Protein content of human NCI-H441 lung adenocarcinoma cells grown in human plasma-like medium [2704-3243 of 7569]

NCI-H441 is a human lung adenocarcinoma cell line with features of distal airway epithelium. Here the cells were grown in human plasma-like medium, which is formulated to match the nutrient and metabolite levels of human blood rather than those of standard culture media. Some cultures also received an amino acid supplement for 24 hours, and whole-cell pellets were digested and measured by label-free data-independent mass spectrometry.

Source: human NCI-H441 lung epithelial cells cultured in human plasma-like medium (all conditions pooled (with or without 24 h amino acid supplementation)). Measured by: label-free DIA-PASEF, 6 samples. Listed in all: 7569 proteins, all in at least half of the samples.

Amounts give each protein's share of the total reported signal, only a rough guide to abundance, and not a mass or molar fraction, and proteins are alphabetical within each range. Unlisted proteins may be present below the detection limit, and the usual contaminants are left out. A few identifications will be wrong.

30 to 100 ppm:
Gene name,Name
AAK1,AP2-associated protein kinase 1
AARS2,"Alanine--tRNA ligase, mitochondrial"
ABHD16A,Phosphatidylserine lipase ABHD16A
ABRAXAS2,BRISC complex subunit Abraxas 2
ACAA1,"3-ketoacyl-CoA thiolase, peroxisomal"
ACAP2,"Arf-GAP with coiled-coil, ANK repeat and PH domain-containing protein 2"
ACOT11,Acyl-coenzyme A thioesterase 11
ACOT8,Acyl-coenzyme A thioesterase 8
ACTA1,"Actin, alpha skeletal muscle"
ADAM9,Disintegrin and metalloproteinase domain-containing protein 9
ADD1,Alpha-adducin
ADGRE5,Adhesion G protein-coupled receptor E5
ADI1,Acireductone dioxygenase
ADPGK,ADP-dependent glucokinase
AGO1,Protein argonaute-1
AGPAT2,1-acyl-sn-glycerol-3-phosphate acyltransferase beta
AKAP8,A-kinase anchor protein 8
AKR1C3,Aldo-keto reductase family 1 member C3
ALDH1A1,Aldehyde dehydrogenase 1A1
ALG2,"Alpha-1,3/1,6-mannosyltransferase ALG2"
AMPD2,AMP deaminase 2
ANAPC7,Anaphase-promoting complex subunit 7
ANKRD13A,Ankyrin repeat domain-containing protein 13A
ANKRD22,Ankyrin repeat domain-containing protein 22
AP1S3,AP-1 complex subunit sigma-3
APIP,Methylthioribulose-1-phosphate dehydratase
APPL1,DCC-interacting protein 13-alpha
ARAF,Serine/threonine-protein kinase A-Raf
ARFGAP3,ADP-ribosylation factor GTPase-activating protein 3
ARFIP2,Arfaptin-2
ARHGEF7,Rho guanine nucleotide exchange factor 7
ARL2BP,ADP-ribosylation factor-like protein 2-binding protein
ARMT1,Damage-control phosphatase ARMT1
ASF1A,Histone chaperone ASF1A
ASH2L,Set1/Ash2 histone methyltransferase complex subunit ASH2
ASMTL,Probable bifunctional dTTP/UTP pyrophosphatase/methyltransferase protein
ATAD3B,ATPase family AAA domain-containing protein 3B
ATG4B,Cysteine protease ATG4B
ATP6V1H,V-type proton ATPase subunit H
ATPAF2,ATP synthase mitochondrial F1 complex assembly factor 2
ATRIP,ATR-interacting protein
ATXN2,Ataxin-2
AVL9,Late secretory pathway protein AVL9 homolog
B3GNT3,"N-acetyllactosaminide beta-1,3-N-acetylglucosaminyltransferase 3"
B3GNT6,"Acetylgalactosaminyl-O-glycosyl-glycoprotein beta-1,3-N-acetylglucosaminyltransferase"
BACC1,BPTF-associated chromatin complex component 1
BAG1,BAG family molecular chaperone regulator 1
BAIAP2,BAR/IMD domain-containing adapter protein 2
BCAS2,Pre-mRNA-splicing factor SPF27
BCL2L1,Bcl-2-like protein 1
BCL2L13,Bcl-2-like protein 13
BCL7C,B-cell CLL/lymphoma 7 protein family member C
BMS1,Ribosome biogenesis protein BMS1 homolog
BRD4,Bromodomain-containing protein 4
BSPRY,B box and SPRY domain-containing protein
BTAF1,TATA-binding protein-associated factor 172
C8orf33,UPF0488 protein C8orf33
CA13,Carbonic anhydrase 13
CADM1,Cell adhesion molecule 1
CAMK2G,Calcium/calmodulin-dependent protein kinase type II subunit gamma
CANT1,Soluble calcium-activated nucleotidase 1
CAPS,Calcyphosin
CARM1,Histone-arginine methyltransferase CARM1
CASP4,Caspase-4
CASP7,Caspase-7
CAVIN2,Caveolae-associated protein 2
CBL,E3 ubiquitin-protein ligase CBL
CBR3,Carbonyl reductase [NADPH] 3
CC2D1A,Coiled-coil and C2 domain-containing protein 1A
CCDC124,Coiled-coil domain-containing protein 124
CCDC51,Mitochondrial potassium channel
CCDC86,Coiled-coil domain-containing protein 86
CCNB1,G2/mitotic-specific cyclin-B1
CCZ1B/CCZ1,Vacuolar fusion protein CCZ1 homolog B
CDC23,Cell division cycle protein 23 homolog
CDC73,Parafibromin
CDK5RAP3,CDK5 regulatory subunit-associated protein 3
CFDP1,Craniofacial development protein 1
CHAF1B,Chromatin assembly factor 1 subunit B
CHERP,Calcium homeostasis endoplasmic reticulum protein
CHID1,Chitinase domain-containing protein 1
CHMP2B,Charged multivesicular body protein 2b
CHRAC1,Chromatin accessibility complex protein 1
CIP2A,Protein CIP2A
CLASP1,CLIP-associating protein 1
CLPTM1,Putative lipid scramblase CLPTM1
CMSS1,Protein CMSS1
CMTR1,Cap-specific mRNA (nucleoside-2'-O-)-methyltransferase 1
COG5,Conserved oligomeric Golgi complex subunit 5
COG6,Conserved oligomeric Golgi complex subunit 6
COG7,Conserved oligomeric Golgi complex subunit 7
COG8,Conserved oligomeric Golgi complex subunit 8
COPS7A,COP9 signalosome complex subunit 7a
COQ5,"2-methoxy-6-polyprenyl-1,4-benzoquinol methylase, mitochondrial"
COQ8A,"Atypical kinase COQ8A, mitochondrial"
COX7C,"Cytochrome c oxidase subunit 7C, mitochondrial"
CPNE2,Copine-2
CPSF2,Cleavage and polyadenylation specificity factor subunit 2
CRYZL1,Quinone oxidoreductase-like protein 1
CTDNEP1,CTD nuclear envelope phosphatase 1
CTDSPL2,CTD small phosphatase-like protein 2
CWF19L1,CWF19-like protein 1
DCAF13,DDB1- and CUL4-associated factor 13
DCAF7,DDB1- and CUL4-associated factor 7
DDRGK1,DDRGK domain-containing protein 1
DDX10,Probable ATP-dependent RNA helicase DDX10
DDX31,ATP-dependent DNA helicase DDX31
DDX49,Probable ATP-dependent RNA helicase DDX49
DDX51,ATP-dependent RNA helicase DDX51
DDX60,Probable ATP-dependent RNA helicase DDX60
DHX36,ATP-dependent DNA/RNA helicase DHX36
DIDO1,Death-inducer obliterator 1
DIMT1,Dimethyladenosine transferase
DNAJC10,DnaJ homolog subfamily C member 10
DNAJC5,DnaJ homolog subfamily C member 5
DPP9,Dipeptidyl peptidase 9
DUSP12,Dual specificity protein phosphatase 12
ECHDC1,Ethylmalonyl-CoA decarboxylase
ECI2,Enoyl-CoA delta isomerase 2
ECSIT,"Evolutionarily conserved signaling intermediate in Toll pathway, mitochondrial"
EFL1,Elongation factor-like GTPase 1
EHBP1L1,EH domain-binding protein 1-like protein 1
EIF2B1,Translation initiation factor eIF2B subunit alpha
EIF2B2,Translation initiation factor eIF2B subunit beta
EIF2D,Eukaryotic translation initiation factor 2D
EMC8,ER membrane protein complex subunit 8
EOGT,EGF domain-specific O-linked N-acetylglucosamine transferase
EPB41,Protein 4.1
EPB41L2,Band 4.1-like protein 2
ERAL1,"GTPase Era, mitochondrial"
ERBIN,Erbin
ERG28,Ergosterol biosynthetic protein 28 homolog
ERI3,ERI1 exoribonuclease 3
ERLEC1,Endoplasmic reticulum lectin 1
ERRFI1,ERBB receptor feedback inhibitor 1
ESRP2,Epithelial splicing regulatory protein 2
EXOC1,Exocyst complex component 1
EXOC5,Exocyst complex component 5
EXOC6,Exocyst complex component 6
EXOC6B,Exocyst complex component 6B
EXOC8,Exocyst complex component 8
EXOSC1,Exosome complex component CSL4
EXOSC9,Exosome complex component RRP45
FAM107B,Protein FAM107B
FAM91A1,Protein FAM91A1
FBP1,"Fructose-1,6-bisphosphatase 1"
FBRSL1,Fibrosin-1-like protein
FDFT1,Squalene synthase
FDX1,"Adrenodoxin, mitochondrial"
FKBP11,Peptidyl-prolyl cis-trans isomerase FKBP11
FKBP15,FK506-binding protein 15
FLAD1,FAD synthase
FN3KRP,Ketosamine-3-kinase
FNDC3B,Fibronectin type III domain-containing protein 3B
FRG1,Protein FRG1
FUNDC2,FUN14 domain-containing protein 2
FXN,"Frataxin, mitochondrial"
GABPA,GA-binding protein alpha chain
GAK,Cyclin-G-associated kinase
GALC,Galactocerebrosidase
GALK2,N-acetylgalactosamine kinase
GALNS,N-acetylgalactosamine-6-sulfatase
GEMIN4,Gem-associated protein 4
GGPS1,Geranylgeranyl pyrophosphate synthase
GHITM,Growth hormone-inducible transmembrane protein
GINS3,DNA replication complex GINS protein PSF3
GLRX5,"Glutaredoxin-related protein 5, mitochondrial"
GLTP,Glycolipid transfer protein
GNAQ,Guanine nucleotide-binding protein G(q) subunit alpha
GNPAT,Dihydroxyacetone phosphate acyltransferase
GOLGA3,Golgin subfamily A member 3
GOLGA7,Golgin subfamily A member 7
GOLGB1,Golgin subfamily B member 1
GPR107,Protein GPR107
GPX2,Glutathione peroxidase 2
GPX8,Probable glutathione peroxidase 8
GSTZ1,Maleylacetoacetate isomerase
GTF3C4,General transcription factor 3C polypeptide 4
GTPBP10,GTP-binding protein 10
GYG1,Glycogenin-1
HECTD1,E3 ubiquitin-protein ligase HECTD1
HEXIM1,Protein HEXIM1
HLCS,Biotin--protein ligase
HLTF,Helicase-like transcription factor
HMOX1,Heme oxygenase 1
HSP90AB4P,Putative heat shock protein HSP 90-beta 4
HYPK,Huntingtin-interacting protein K
IBA57,"Iron-sulfur cluster assembly factor IBA57, mitochondrial"
IDH3B,"Isocitrate dehydrogenase [NAD] subunit beta, mitochondrial"
IFT25,Intraflagellar transport protein 25 homolog
IMPA2,Inositol monophosphatase 2
INO80,Chromatin-remodeling ATPase INO80
IPO11,Importin-11
IRF3,Interferon regulatory factor 3
IRS1,Insulin receptor substrate 1
ISCU,Iron-sulfur cluster assembly enzyme ISCU
ISOC2,Isochorismatase domain-containing protein 2
ITGA5,Integrin alpha-5
ITGB2,Integrin beta-2
ITGB5,Integrin beta-5
IVL,Involucrin
KCTD12,BTB/POZ domain-containing protein KCTD12
KDM3B,Lysine-specific demethylase 3B
KIFC1,Kinesin-like protein KIFC1
KNOP1,Lysine-rich nucleolar protein 1
KNTC1,Kinetochore-associated protein 1
LAMC1,Laminin subunit gamma-1
LARP4B,La-related protein 4B
LDAF1,Lipid droplet assembly factor 1
LEMD3,Inner nuclear membrane protein Man1
LEO1,RNA polymerase-associated protein LEO1
LLGL2,LLGL scribble cell polarity complex component 2
LMBR1,Limb region 1 protein homolog
LMF2,Lipase maturation factor 2
LRP1,Prolow-density lipoprotein receptor-related protein 1
LRRC20,Leucine-rich repeat-containing protein 20
LRRC57,Leucine-rich repeat-containing protein 57
LRWD1,Leucine-rich repeat and WD repeat-containing protein 1
LSM14B,Protein LSM14 homolog B
LSM4,U6 snRNA-associated Sm-like protein LSm4
LUZP1,Leucine zipper protein 1
LXN,Latexin
M6PR,Cation-dependent mannose-6-phosphate receptor
MAD1L1,Mitotic spindle assembly checkpoint protein MAD1
MAIP1,"m-AAA protease-interacting protein 1, mitochondrial"
MAP1LC3B2/MAP1LC3B,Microtubule-associated protein 1 light chain 3 beta 2
MAP4K4,Mitogen-activated protein kinase kinase kinase kinase 4
MB21D2,Nucleotidyltransferase MB21D2
MECR,"Enoyl-[acyl-carrier-protein] reductase, mitochondrial"
MEPCE,7SK snRNA methylphosphate capping enzyme
METTL14,N(6)-adenosine-methyltransferase non-catalytic subunit METTL14
METTL16,RNA N(6)-adenosine-methyltransferase METTL16
MFAP1,Microfibrillar-associated protein 1
MGAT1,"Alpha-1,3-mannosyl-glycoprotein 2-beta-N-acetylglucosaminyltransferase"
MGLL,Monoglyceride lipase
MIA2,Melanoma inhibitory activity protein 2
MIA3,Transport and Golgi organization protein 1 homolog
MIEN1,Migration and invasion enhancer 1
MISP,Mitotic interactor and substrate of PLK1
MMGT1,ER membrane protein complex subunit 5
MON2,Protein MON2 homolog
MORC2,ATPase MORC2
MOV10,Helicase MOV-10
MPHOSPH10,U3 small nucleolar ribonucleoprotein protein MPP10
MPP7,MAGUK p55 subfamily member 7
MPZL1,Myelin protein zero-like protein 1
MRI1,Methylthioribose-1-phosphate isomerase
MRM1,"rRNA methyltransferase 1, mitochondrial"
MRPL2,Large ribosomal subunit protein uL2m
MRPS12,Small ribosomal subunit protein uS12m
MRPS18A,Large ribosomal subunit protein mL66
MRPS18B,Small ribosomal subunit protein mS40
MRPS26,Small ribosomal subunit protein mS26
MRPS33,Small ribosomal subunit protein mS33
MRPS35,Small ribosomal subunit protein mS35
MSTO1,Protein misato homolog 1
MTG2,Mitochondrial ribosome-associated GTPase 2
MTR,Methionine synthase
MVK,Mevalonate kinase
NAA35,"N-alpha-acetyltransferase 35, NatC auxiliary subunit"
NADK2,"NAD kinase 2, mitochondrial"
NADSYN1,Glutamine-dependent NAD(+) synthetase
NDUFAF4,NADH dehydrogenase [ubiquinone] 1 alpha subcomplex assembly factor 4
NDUFB8,"NADH dehydrogenase [ubiquinone] 1 beta subcomplex subunit 8, mitochondrial"
NDUFS4,"NADH dehydrogenase [ubiquinone] iron-sulfur protein 4, mitochondrial"
NECAP1,Adaptin ear-binding coat-associated protein 1
NEDD4,E3 ubiquitin-protein ligase NEDD4
NEDD4L,E3 ubiquitin-protein ligase NEDD4-like
NEU1,Sialidase-1
NFATC2,"Nuclear factor of activated T-cells, cytoplasmic 2"
NFKB1,Nuclear factor NF-kappa-B p105 subunit
NFKBIB,NF-kappa-B inhibitor beta
NHERF2,Na(+)/H(+) exchange regulatory cofactor NHE-RF2
NHSL3,NHS-like protein 3
NID1,Nidogen-1
NIPSNAP3A,Protein NipSnap homolog 3A
NOB1,RNA-binding protein NOB1
NOL10,Nucleolar protein 10
NOL9,Polynucleotide 5'-hydroxyl-kinase NOL9
NOP14,Nucleolar protein 14
NPEPL1,Probable aminopeptidase NPEPL1
NQO2,Ribosyldihydronicotinamide dehydrogenase [quinone]
NR3C1,Glucocorticoid receptor
NRBP1,Nuclear receptor-binding protein
NRDE2,Nuclear exosome regulator NRDE2
NSUN4,5-cytosine rRNA methyltransferase NSUN4
NT5DC3,5'-nucleotidase domain-containing protein 3
NUB1,NEDD8 ultimate buster 1
NUBPL,Iron-sulfur cluster transfer protein NUBPL
NUCKS1,Nuclear ubiquitous casein and cyclin-dependent kinase substrate 1
NUDT1,Oxidized purine nucleoside triphosphate hydrolase
NUDT19,Acyl-coenzyme A diphosphatase NUDT19
NUP58,Nucleoporin p58/p45
NXN,Nucleoredoxin
OARD1,ADP-ribose glycohydrolase OARD1
ODR4,Protein odr-4 homolog
OGFOD1,Prolyl 3-hydroxylase OGFOD1
ORC3,Origin recognition complex subunit 3
OS9,Protein OS-9
OSBPL10,Oxysterol-binding protein-related protein 10
OSGEP,tRNA N6-adenosine threonylcarbamoyltransferase
OTULIN,Ubiquitin thioesterase otulin
OVCA2,Esterase OVCA2
OXA1L,Mitochondrial inner membrane protein OXA1L
PAF1,RNA polymerase II-associated factor 1 homolog
PALS2,Protein PALS2
PARVA,Alpha-parvin
PATJ,InaD-like protein
PBXIP1,Pre-B-cell leukemia transcription factor-interacting protein 1
PCCA,"Propionyl-CoA carboxylase alpha chain, mitochondrial"
PCM1,Pericentriolar material 1 protein
PDHX,"Pyruvate dehydrogenase protein X component, mitochondrial"
PDS5B,Sister chromatid cohesion protein PDS5 homolog B
PELO,Protein pelota homolog
PEX1,Peroxisomal ATPase PEX1
PFDN6,Prefoldin subunit 6
PGK2,Phosphoglycerate kinase 2
PHGDH,D-3-phosphoglycerate dehydrogenase
PHKB,Phosphorylase b kinase regulatory subunit beta
PHPT1,14 kDa phosphohistidine phosphatase
PIK3R4,Phosphoinositide 3-kinase regulatory subunit 4
PKP2,Plakophilin-2
PLAA,Phospholipase A-2-activating protein
PLAU,Urokinase-type plasminogen activator
PLEKHF2,Pleckstrin homology domain-containing family F member 2
PML,Protein PML
POFUT2,GDP-fucose protein O-fucosyltransferase 2
POLD3,DNA polymerase delta subunit 3
POLDIP3,Polymerase delta-interacting protein 3
POLE3,DNA polymerase epsilon subunit 3
POLR1F,DNA-directed RNA polymerase I subunit RPA43
POLR1G,DNA-directed RNA polymerase I subunit RPA34
POLR3E,DNA-directed RNA polymerase III subunit RPC5
PON3,Serum paraoxonase/lactonase 3
POP7,Ribonuclease P protein subunit p20
PPAN,Suppressor of SWI4 1 homolog
PPFIA1,Liprin-alpha-1
PPIC,Peptidyl-prolyl cis-trans isomerase C
PPIE,Peptidyl-prolyl cis-trans isomerase E
PPIL3,Peptidyl-prolyl cis-trans isomerase-like 3
PPIL4,Peptidyl-prolyl cis-trans isomerase-like 4
PPM1A,Protein phosphatase 1A
PPWD1,Peptidylprolyl isomerase domain and WD repeat-containing protein 1
PRIM2,DNA primase large subunit
PRKCD,Protein kinase C delta type
PRKRA,Interferon-inducible double-stranded RNA-dependent protein kinase activator A
PRMT3,Protein arginine N-methyltransferase 3
PROCR,Endothelial protein C receptor
PRRC2A,Protein PRRC2A
PSMB9,Proteasome subunit beta type-9
PSME4,Proteasome activator complex subunit 4
PTER,N-acetyltaurine hydrolase
PTGES2,Prostaglandin E synthase 2
PTGR1,Prostaglandin reductase 1
PTGR2,Prostaglandin reductase 2
PTGR3,Prostaglandin reductase 3
PTPN23,Tyrosine-protein phosphatase non-receptor type 23
PTPN6,Tyrosine-protein phosphatase non-receptor type 6
PUM2,Pumilio homolog 2
PUM3,Pumilio homolog 3
PWP1,Periodic tryptophan protein 1 homolog
PXN,Paxillin
QPRT,Nicotinate-nucleotide pyrophosphorylase [carboxylating]
QRICH1,Transcriptional regulator QRICH1
QSOX2,Sulfhydryl oxidase 2
QTRT2,Queuine tRNA-ribosyltransferase accessory subunit 2
RAB13,Ras-related protein Rab-13
RAB38,Ras-related protein Rab-38
RAB43,Ras-related protein Rab-43
RAB9A,Ras-related protein Rab-9A
RABGAP1,Rab GTPase-activating protein 1
RABGGTA,Geranylgeranyl transferase type-2 subunit alpha
RAD23A,UV excision repair protein RAD23 homolog A
RAPH1,Ras-associated and pleckstrin homology domains-containing protein 1
RB1,Retinoblastoma-associated protein
RBBP9,Serine hydrolase RBBP9
RBM15,RNA-binding protein 15
RBM22,Pre-mRNA-splicing factor RBM22
RBM26,RNA-binding protein 26
RBM5,RNA-binding protein 5
RBX1,E3 ubiquitin-protein ligase RBX1
RCE1,CAAX prenyl protease 2
RDH14,Retinol dehydrogenase 14
REEP6,Receptor expression-enhancing protein 6
RELCH,RAB11-binding protein RELCH
RFC3,Replication factor C subunit 3
RHOG,Rho-related GTP-binding protein RhoG
RHOT1,Mitochondrial Rho GTPase 1
RHOT2,Mitochondrial Rho GTPase 2
RIC8A,Chaperone Ric-8A
RIF1,Telomere-associated protein RIF1
RING1,E3 ubiquitin-protein ligase RING1
RIOX1,Ribosomal oxygenase 1
RNF214,RING finger protein 214
RPAP3,RNA polymerase II-associated protein 3
RPP25L,Ribonuclease P protein subunit p25-like protein
RPP30,Ribonuclease P protein subunit p30
RPRD2,Regulation of nuclear pre-mRNA domain-containing protein 2
RPS6KA4,Ribosomal protein S6 kinase alpha-4
S100A14,Protein S100-A14
S100A16,Protein S100-A16
SAMD9,Sterile alpha motif domain-containing protein 9
SAR1B,Small COPII coat GTPase SAR1B
SARS2,"Serine--tRNA ligase, mitochondrial"
SCAF4,SR-related and CTD-associated factor 4
SCO2,"Protein SCO2 homolog, mitochondrial"
SCYL2,SCY1-like protein 2
SDC4,Syndecan-4
SEC16A,Protein transport protein Sec16A
SEC24B,Protein transport protein Sec24B
SEPTIN10,Septin-10
SETD7,Histone-lysine N-methyltransferase SETD7
SF3B5,Splicing factor 3B subunit 5
SFT2D3,Vesicle transport protein SFT2C
SIN3A,Paired amphipathic helix protein Sin3a
SKIC2,Superkiller complex protein 2
SLC25A36,Solute carrier family 25 member 36
SLC29A1,Equilibrative nucleoside transporter 1
SLC30A1,Proton-coupled zinc antiporter SLC30A1
SLC33A1,Acetyl-coenzyme A transporter 1
SLC34A2,Sodium-dependent phosphate transport protein 2B
SLC38A10,Solute carrier family 38 member 10
SLC66A3,Solute carrier family 66 member 3
SLTM,SAFB-like transcription modulator
SMAP2,Stromal membrane-associated protein 2
SMARCA1,SWI/SNF-related matrix-associated actin-dependent regulator of chromatin subfamily A member 1
SMARCC1,SWI/SNF complex subunit SMARCC1
SMCHD1,Structural maintenance of chromosomes flexible hinge domain-containing protein 1
SMPD4,Sphingomyelin phosphodiesterase 4
SMURF2,E3 ubiquitin-protein ligase SMURF2
SNRPF,Small nuclear ribonucleoprotein F
SPRYD7,SPRY domain-containing protein 7
SPTLC2,Serine palmitoyltransferase 2
SRRM1,Serine/arginine repetitive matrix protein 1
STAM2,Signal transducing adapter molecule 2
STAT6,Signal transducer and activator of transcription 6
STAU2,Double-stranded RNA-binding protein Staufen homolog 2
STBD1,Starch-binding domain-containing protein 1
STEAP3,Metalloreductase STEAP3
STS,Steryl-sulfatase
STX18,Syntaxin-18
STX3,Syntaxin-3
STX5,Syntaxin-5
STXBP3,Syntaxin-binding protein 3
SURF2,Surfeit locus protein 2
SVIL,Supervillin
SYAP1,Synapse-associated protein 1
SYNE1,Nesprin-1
SYNJ2BP,Synaptojanin-2-binding protein
TACO1,Translational activator of cytochrome c oxidase 1
TANC1,Protein TANC1
TAP2,Antigen peptide transporter 2
TARS2,"Threonine--tRNA ligase, mitochondrial"
TBC1D23,TBC1 domain family member 23
TBC1D24,TBC1 domain family member 24
TBC1D9B,TBC1 domain family member 9B
TBK1,Serine/threonine-protein kinase TBK1
TCAF1,TRPM8 channel-associated factor 1
TCIRG1,V-type proton ATPase 116 kDa subunit a 3
TEX264,Testis-expressed protein 264
TFB1M,"Dimethyladenosine transferase 1, mitochondrial"
TFIP11,Tuftelin-interacting protein 11
THNSL1,Threonine synthase-like 1
THOC5,THO complex subunit 5
TIGAR,"Fructose-2,6-bisphosphatase TIGAR"
TIMM17B,Mitochondrial import inner membrane translocase subunit Tim17-B
TK1,"Thymidine kinase, cytosolic"
TMBIM6,Bax inhibitor 1
TMEM11,"Transmembrane protein 11, mitochondrial"
TMEM160,Transmembrane protein 160
TMEM179B,Transmembrane protein 179B
TMEM245,Transmembrane protein 245
TMEM41A,Transmembrane protein 41A
TMEM87A,Transmembrane protein 87A
TMTC3,Protein O-mannosyl-transferase TMTC3
TMUB1,Transmembrane and ubiquitin-like domain-containing protein 1
TONSL,Tonsoku-like protein
TOR4A,Torsin-4A
TP53I11,Tumor protein p53-inducible protein 11
TPBG,Trophoblast glycoprotein
TPD52L1,Tumor protein D53
TRADD,Tumor necrosis factor receptor type 1-associated DEATH domain protein
TRIM47,E3 ubiquitin-protein ligase TRIM47
TRIM56,E3 ubiquitin-protein ligase TRIM56
TRIO,Triple functional domain protein
TRIP11,Thyroid receptor-interacting protein 11
TRMT1L,tRNA (guanine(27)-N(2))-dimethyltransferase
TRMT2A,tRNA (uracil-5-)-methyltransferase homolog A
TRNT1,"CCA tRNA nucleotidyltransferase 1, mitochondrial"
TRRAP,Transformation/transcription domain-associated protein
TSC22D2,TSC22 domain family protein 2
TSPAN6,Tetraspanin-6
TSPAN8,Tetraspanin-8
TTC19,"Tetratricopeptide repeat protein 19, mitochondrial"
TTC38,Tetratricopeptide repeat protein 38
TTI1,TELO2-interacting protein 1 homolog
TUBGCP2,Gamma-tubulin complex component 2
TXLNG,Gamma-taxilin
TYMP,Thymidine phosphorylase
UBAP1,Ubiquitin-associated protein 1
UBE2C,Ubiquitin-conjugating enzyme E2 C
UBE2Q1,Ubiquitin-conjugating enzyme E2 Q1
UBE2R2,Ubiquitin-conjugating enzyme E2 R2
UBE2T,Ubiquitin-conjugating enzyme E2 T
UBE4A,Ubiquitin conjugation factor E4 A
UBQLN4,Ubiquilin-4
UBR5,E3 ubiquitin-protein ligase UBR5
UBXN7,UBX domain-containing protein 7
UCK2,Uridine-cytidine kinase 2
UFSP2,Ufm1-specific protease 2
UNC119B,Protein unc-119 homolog B
UPF2,Regulator of nonsense transcripts 2
UQCC2,Ubiquinol-cytochrome c reductase complex assembly factor 2
UTP11,Probable U3 small nucleolar RNA-associated protein 11
UTP3,Something about silencing protein 10
UTP6,U3 small nucleolar RNA-associated protein 6 homolog
VAC14,Protein VAC14 homolog
VAMP7,Vesicle-associated membrane protein 7
VAV2,Guanine nucleotide exchange factor VAV2
VCPIP1,Deubiquitinating protein VCPIP1
VIM,Vimentin
VPS25,Vacuolar protein-sorting-associated protein 25
WASF2,Actin-binding protein WASF2
WASHC4,WASH complex subunit 4
WDFY1,WD repeat and FYVE domain-containing protein 1
WDR33,pre-mRNA 3' end processing protein WDR33
WDR4,tRNA (guanine-N(7)-)-methyltransferase non-catalytic subunit WDR4
WDR70,WD repeat-containing protein 70
WNK1,Serine/threonine-protein kinase WNK1
XAB2,Pre-mRNA-splicing factor SYF1
YES1,Tyrosine-protein kinase Yes
ZC3H13,Zinc finger CCCH domain-containing protein 13
ZC3H14,Zinc finger CCCH domain-containing protein 14
ZC3H18,Zinc finger CCCH domain-containing protein 18
ZC3HAV1L,Zinc finger CCCH-type antiviral protein 1-like
ZCCHC8,Zinc finger CCHC domain-containing protein 8
ZNF638,Zinc finger protein 638
ZNRD2,Protein ZNRD2
ZW10,Centromere/kinetochore protein zw10 homolog
ZWILCH,Protein zwilch homolog